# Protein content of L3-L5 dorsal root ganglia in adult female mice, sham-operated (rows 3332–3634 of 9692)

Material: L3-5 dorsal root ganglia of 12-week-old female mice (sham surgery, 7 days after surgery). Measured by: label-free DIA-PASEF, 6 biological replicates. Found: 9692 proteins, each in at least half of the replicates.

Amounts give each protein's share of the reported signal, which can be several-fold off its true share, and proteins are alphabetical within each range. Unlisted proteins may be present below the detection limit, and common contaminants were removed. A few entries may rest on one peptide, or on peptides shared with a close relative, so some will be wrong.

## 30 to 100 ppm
Monoacylglycerol lipase ABHD6 (Abhd6); Abl interactor 2 (Abi2); Acyl-coenzyme A thioesterase 11 (Acot11); Alcohol dehydrogenase 1 (Adh1); Activity-dependent neuroprotector homeobox protein (Adnp); ADP-dependent glucokinase (Adpgk); ADP-ribosylhydrolase ARH3 (Adprs); Protein argonaute-1 (Ago1/Ago2); Protein argonaute-2 (Ago2); Activator of 90 kDa heat shock protein ATPase homolog 2 (Ahsa2); Allograft inflammatory factor 1-like (Aif1l); A-kinase anchor protein 9 (Akap9); Aldose reductase-related protein 2 (Akr1b8); 1,5-anhydro-D-fructose reductase (Akr1e2); Alpha-ketoglutarate-dependent dioxygenase alkB homolog 3 (Alkbh3); AMP deaminase 3 (Ampd3); Ankyrin repeat and MYND domain-containing protein 2 (Ankmy2); Ankyrin repeat and SAM domain-containing protein 1A (Anks1a); Anoctamin-10 (Ano10); Amine oxidase [copper-containing] 2 (Aoc2/Aoc3); AP-1 complex subunit sigma-1A (Ap1s1); AP-1 complex subunit sigma-2 (Ap1s2); AP-3 complex subunit sigma-2 (Ap3s2); ADP-ribosylation factor GTPase-activating protein 3 (Arfgap3); ADP-ribosylation factor-related protein 1 (Arfrp1); Rho guanine nucleotide exchange factor 40 (Arhgef40); Rho guanine nucleotide exchange factor 7 (Arhgef7).
Armadillo repeat-containing protein 10 (Armc10); Armadillo-like helical domain-containing protein 3 (Armh3); Calcium-transporting ATPase type 2C member 1 (Atp2c1); ATP synthase F(0) complex subunit k, mitochondrial (Atp5mk); V-type proton ATPase subunit G 2 (Atp6v1g2); Breakpoint cluster region protein (Bcr); Vesicle transport protein SEC20 (Bnip1); BolA-like protein 2 (Bola2); Serine/threonine-protein kinase B-raf (Braf/Raf1); Protein BUD31 homolog (Bud31); Complement C1q subcomponent subunit B (C1qb); Complement C1q subcomponent subunit C (C1qc); Complement C1s-1 subcomponent (C1s1); Phospholipid transfer protein C2CD2L (C2cd2l); Calcium-binding and coiled-coil domain-containing protein 1 (Calcoco1); Carbonyl reductase [NADPH] 2 (Cbr2); 3-oxoacyl-[acyl-carrier-protein] reductase (Cbr4); Coiled-coil domain-containing protein 127 (Ccdc127); Coiled-coil domain-containing protein 22 (Ccdc22); CD2-associated protein (Cd2ap); Serine/threonine-protein kinase MRCK beta (Cdc42bpb); Cdc42 effector protein 1 (Cdc42ep1); Centrosomal protein of 120 kDa (Cep120); Ceramide synthase 4 (Cers4); Centrin-2 (Cetn2); Cilia- and flagella-associated protein 54 (Cfap54); Calcium homeostasis endoplasmic reticulum protein (Cherp).
CKLF-like MARVEL transmembrane domain-containing protein 6 (Cmtm6); Cap-specific mRNA (nucleoside-2'-O-)-methyltransferase 1 (Cmtr1); Protein canopy homolog 3 (Cnpy3); Consortin (Cnst); Contactin-2 (Cntn2); Conserved oligomeric Golgi complex subunit 6 (Cog6); Collagen alpha-1(XI) chain (Col11a1/Col5a1); COMM domain-containing protein 1 (Commd1); Oxygen-dependent coproporphyrinogen-III oxidase, mitochondrial (Cpox); Carboxypeptidase Q (Cpq); C-reactive protein (Crp); Cleavage stimulation factor subunit 1 (Cstf1); Cleavage stimulation factor subunit 3 (Cstf3); Cytochrome P450 2D11 (Cyp2d11); Leukotriene-B4 omega-hydroxylase 3 (Cyp4f14); DDB1- and CUL4-associated factor 8 (Dcaf8); Diacylglycerol kinase epsilon (Dgke); D-glutamate cyclase, mitochondrial (Dglucy); Disco-interacting protein 2 homolog A (Dip2a); DnaJ homolog subfamily B member 2 (Dnajb2); DnaJ homolog subfamily C member 16 (Dnajc16); Protein DOP1B (Dop1b); Dipeptidase 1 (Dpep1); Protein Dr1 (Dr1); Dynein light chain Tctex-type 1 (Dynlt1); EGF-like repeat and discoidin I-like domain-containing protein 3 (Edil3); Translation initiation factor eIF2B subunit epsilon (Eif2b5).
ELMO domain-containing protein 2 (Elmod2); Elongator complex protein 1 (Elp1); Epsin-2 (Epn2); Endoplasmic reticulum-Golgi intermediate compartment protein 2 (Ergic2); Exocyst complex component 8 (Exoc8); Fas apoptotic inhibitory molecule 1 (Faim); Protein FAM114A2 (Fam114a2); Constitutive coactivator of PPAR-gamma-like protein 2 (Fam120c); Protein FAM210A (Fam210a); Four and a half LIM domains protein 3 (Fhl3); FAD synthase (Flad1); Secreted frizzled-related protein 3 (Frzb); GRB2-associated-binding protein 1 (Gab1); Large ribosomal subunit protein mL64 (Gadd45gip1); Cyclin-G-associated kinase (Gak); N-acetylgalactosamine kinase (Galk2); Guanylate-binding protein 1 (Gbp1/Gbp2); ADP-ribosylation factor-binding protein GGA1 (Gga1); Gamma-glutamylcyclotransferase (Ggct); GDP-mannose 4,6 dehydratase (Gmds); Guanine nucleotide-binding protein G(z) subunit alpha (Gnaz); Guanine nucleotide-binding protein subunit beta-5 (Gnb5); Guanine nucleotide-binding protein G(I)/G(S)/G(O) subunit gamma-12 (Gng12); Guanine nucleotide-binding protein G(I)/G(S)/G(O) subunit gamma-2 (Gng2); Guanine nucleotide-binding protein G(I)/G(S)/G(O) subunit gamma-3 (Gng3); Golgin subfamily A member 3 (Golga3); Protein GOLM2 (Golm2).
Golgi SNAP receptor complex member 1 (Gosr1); Glutathione peroxidase 7 (Gpx7); Progranulin (Grn); Guanylate kinase (Guk1); PTB domain-containing engulfment adapter protein 1 (Gulp1); Histone H2B type 2-E (H2bc21); HBS1-like protein (Hbs1l); E3 ubiquitin-protein ligase HECTD3 (Hectd3); Adenosine 5'-monophosphoramidase HINT3 (Hint3); Huntingtin-interacting protein 1-related protein (Hip1r); High mobility group protein HMG-I/HMG-Y (Hmga1); High mobility group protein B3 (Hmgb3); High mobility group nucleosome-binding domain-containing protein 5 (Hmgn5); Protein HTATIP2 (Htatip2); Inosine-5'-monophosphate dehydrogenase 1 (Impdh1); Inositol polyphosphate-4-phosphatase type I A (Inpp4a); Intersectin-1 (Itsn1); Katanin p60 ATPase-containing subunit A-like 1 (Katnal1); Potassium voltage-gated channel subfamily A member 2 (Kcna2); Lysine-specific histone demethylase 1A (Kdm1a); Kinesin-associated protein 3 (Kifap3); Ragulator complex protein LAMTOR4 (Lamtor4); LanC-like protein 2 (Lancl2); LIM domain-containing protein 1 (Limd1); Lipase maturation factor 1 (Lmf1); Lon protease homolog 2, peroxisomal (Lonp2); U6 snRNA-associated Sm-like protein LSm8 (Lsm8).
Latent-transforming growth factor beta-binding protein 4 (Ltbp4); Lactotransferrin (Ltf); E3 ubiquitin-protein ligase listerin (Ltn1); Leucine zipper protein 1 (Luzp1); Protein LZIC (Lzic); Membrane-associated guanylate kinase, WW and PDZ domain-containing protein 3 (Magi3); Alpha-mannosidase 2C1 (Man2c1); Mannose-binding protein A (Mbl1); Germinal-center associated nuclear protein (Mcm3ap); Magnesium-dependent phosphatase 1 (Mdp1); Mitochondrial fission factor (Mff); Major facilitator superfamily domain-containing protein 10 (Mfsd10); MICOS complex subunit Mic10 (Micos10); Calcium uptake protein 3, mitochondrial (Micu3); Ubiquitin carboxyl-terminal hydrolase MINDY-3 (Mindy3); Misshapen-like kinase 1 (Mink1); Mitochondrial inner membrane protein Mpv17 (Mpv17); Large ribosomal subunit protein bL12m (Mrpl12); Large ribosomal subunit protein mL37 (Mrpl37); Large ribosomal subunit protein mL39 (Mrpl39); Large ribosomal subunit protein mL41 (Mrpl41); Large ribosomal subunit protein mL43 (Mrpl43); Large ribosomal subunit protein uL29m (Mrpl47); Large ribosomal subunit protein mL63 (Mrpl57); Small ribosomal subunit protein uS15m (Mrps15); Ribosome-recycling factor, mitochondrial (Mrrf); Myocardin-related transcription factor B (Mrtfb).
Metastasis-associated protein MTA1 (Mta1/Mta2/Mta3); Phosphatidylinositol-3,5-bisphosphate 3-phosphatase MTMR6 (Mtmr6); Myosin light chain kinase, smooth muscle (Mylk); Unconventional myosin-VI (Myo6); Neural cell adhesion molecule 2 (Ncam2); Nuclear cap-binding protein subunit 1 (Ncbp1); Adaptin ear-binding coat-associated protein 2 (Necap2); Serine/threonine-protein kinase Nek9 (Nek9); Negative elongation factor D (Nelfcd); Magnesium transporter NIPA1 (Nipa1); Neuronal cell adhesion molecule (Nrcam); Nurim (Nrm); Cytosolic 5'-nucleotidase 1A (Nt5c1a); Nuclear pore complex protein Nup160 (Nup160); Nuclear pore complex protein Nup88 (Nup88); Oxysterol-binding protein-related protein 8 (Osbpl8); Mitochondrial inner membrane protein OXA1L (Oxa1l); Transmembrane prolyl 4-hydroxylase (P4htm); Phosphofurin acidic cluster sorting protein 2 (Pacs2); Protein-arginine deiminase type-2 (Padi2); Proliferating cell nuclear antigen (Pcna); [Pyruvate dehydrogenase (acetyl-transferring)] kinase isozyme 2, mitochondrial (Pdk2); Sister chromatid cohesion protein PDS5 homolog B (Pds5b); Peroxisomal membrane protein 11A (Pex11a); Phosphopentomutase (Pgm2); Pleckstrin homology-like domain family A member 3 (Phlda3); Phosphatidylinositol 3-kinase regulatory subunit alpha (Pik3r1/Pik3r3).
Peptidyl-prolyl cis-trans isomerase NIMA-interacting 4 (Pin4); Type 2 phosphatidylinositol 4,5-bisphosphate 4-phosphatase (Pip4p2); 1-phosphatidylinositol 4,5-bisphosphate phosphodiesterase delta-3 (Plcd3); DNA-directed RNA polymerases I, II, and III subunit RPABC3 (Polr2h); Serum paraoxonase/arylesterase 2 (Pon2); POU domain, class 5, transcription factor 1 (Pou5f1); Peptidyl-prolyl cis-trans isomerase F, mitochondrial (Ppif); Peptidyl-prolyl cis-trans isomerase G (Ppig); Peptidyl-prolyl cis-trans isomerase H (Ppih); RING-type E3 ubiquitin-protein ligase PPIL2 (Ppil2); Periplakin (Ppl); Protein phosphatase 1L (Ppm1l); Neurabin-2 (Ppp1r9b); 5'-AMP-activated protein kinase subunit gamma-1 (Prkag1); Protein kinase C epsilon type (Prkce); Proteasome activator complex subunit 3 (Psme3); Prostaglandin reductase 1 (Ptgr1); Protein tyrosine phosphatase type IVA 1 (Ptp4a1/Ptp4a2); Protein tyrosine phosphatase domain-containing protein 1 (Ptpdc1); Phosphatidylglycerophosphatase and protein-tyrosine phosphatase 1 (Ptpmt1); PWWP domain-containing DNA repair factor 3A (Pwwp3a); Rab11 family-interacting protein 5 (Rab11fip5); Ras-related protein Rab-24 (Rab24); Ras-related protein Rab-3C (Rab3c); RNA-binding Raly-like protein (Ralyl); Rbm10; RNA-binding protein 12 (Rbm12).
RNA-binding protein 25 (Rbm25); RNA-binding protein 26 (Rbm26); Rho-related GTP-binding protein RhoC (Rhoc); Regulating synaptic membrane exocytosis protein 2 (Rims2); Required for meiotic nuclear division protein 1 homolog (Rmnd1); Replication protein A 14 kDa subunit (Rpa3); Regulatory-associated protein of mTOR (Rptor); Ribosomal L1 domain-containing protein 1 (Rsl1d1); Rhotekin (Rtkn); Store-operated calcium entry-associated regulatory factor (Saraf); Secretory carrier-associated membrane protein 4 (Scamp4); Secretogranin-3 (Scg3); Succinate dehydrogenase [ubiquinone] cytochrome b small subunit, mitochondrial (Sdhd); Epimerase family protein SDR39U1 (Sdr39u1); SEC14-like protein 2 (Sec14l2); Protein transport protein Sec16A (Sec16a); Nucleoporin SEH1 (Seh1l); Neuronal-specific septin-3 (Septin3); Septin-4 (Septin4); Serine hydrolase-like protein (Serhl); Serine protease inhibitor A3N (Serpina3n); SH3 domain-binding protein 4 (Sh3bp4); Excitatory amino acid transporter 1 (Slc1a3); Adenosine 3'-phospho 5'-phosphosulfate transporter 1 (Slc35b2); Solute carrier family 41 member 1 (Slc41a1); Solute carrier family 66 member 2 (Slc66a2); Sodium/hydrogen exchanger 9 (Slc9a9).
SWI/SNF-related matrix-associated actin-dependent regulator of chromatin subfamily A member 1 (Smarca1/Smarca5); Vacuolar-sorting protein SNF8 (Snf8); Syntaphilin (Snph/Sybu); SNW domain-containing protein 1 (Snw1); Sorting nexin-10 (Snx10); Sorting nexin-4 (Snx4); Protein SON (Son); Serine palmitoyltransferase 2 (Sptlc2); SLIT-ROBO Rho GTPase-activating protein 3 (Srgap3); Signal recognition particle 19 kDa protein (Srp19); SRSF protein kinase 2 (Srpk2); RNA polymerase II subunit A C-terminal domain phosphatase SSU72 (Ssu72); Cohesin subunit SA-1 (Stag1); Signal transducer and activator of transcription 5A (Stat5a/Stat5b); Serine/threonine-protein kinase 38-like (Stk38l); Stonin-2 (Ston2); Syntaxin-17 (Stx17); Syntaxin-5 (Stx5); FACT complex subunit SPT16 (Supt16h); TGF-beta-activated kinase 1 and MAP3K7-binding protein 1 (Tab1); FAST kinase domain-containing protein 4 (Tbrg4); Transcription elongation factor A protein-like 5 (Tceal5); Transcription elongation regulator 1 (Tcerg1); THO complex subunit 3 (Thoc3); Complex I assembly factor TIMMDC1, mitochondrial (Timmdc1); Complex I assembly factor TMEM126B, mitochondrial (Tmem126b); Transmembrane protein 205 (Tmem205).
Transmembrane protein 245 (Tmem245); Transmembrane protein 87A (Tmem87a); Tensin-2 (Tns2); DNA topoisomerase 3-beta-1 (Top3b); Tripartite motif-containing protein 3 (Trim3); Tubulin polyglutamylase TTLL7 (Ttll7); U2 snRNP-associated SURP motif-containing protein (U2surp); Uveal autoantigen with coiled-coil domains and ankyrin repeats (Uaca); Ubiquitin-associated protein 2 (Ubap2); Ubiquitin-conjugating enzyme E2 R2 (Ube2r2); Ubiquitin-like protein 3 (Ubl3); Ubiquitin-conjugating enzyme E2 variant 3 (Uevld); Ubiquitin carboxyl-terminal hydrolase 10 (Usp10); Ubiquitin carboxyl-terminal hydrolase 13 (Usp13); Ubiquitin carboxyl-terminal hydrolase 4 (Usp4); Vesicle-associated membrane protein 8 (Vamp8); Versican core protein (Vcan); Vitamin K epoxide reductase complex subunit 1 (Vkorc1); Vacuole membrane protein 1 (Vmp1); Vacuolar protein sorting-associated protein 33A (Vps33a); WASH complex subunit 1 (Washc1); WASH complex subunit 2 (Washc2); Actin nucleation-promoting factor WASL (Wasl); WD repeat-containing protein 26 (Wdr26); WD repeat-containing protein 47 (Wdr47); Xaa-Pro aminopeptidase 3 (Xpnpep3); YLP motif-containing protein 1 (Ylpm1).
Zinc finger CCCH domain-containing protein 15 (Zc3h15); Zinc finger protein-like 1 (Zfpl1); Zinc finger RNA-binding protein (Zfr); DBIRD complex subunit ZNF326 (Znf326); U2 small nuclear ribonucleoprotein auxiliary factor 35 kDa subunit-related protein 2 (Zrsr2); Zinc finger ZZ-type and EF-hand domain-containing protein 1 (Zzef1).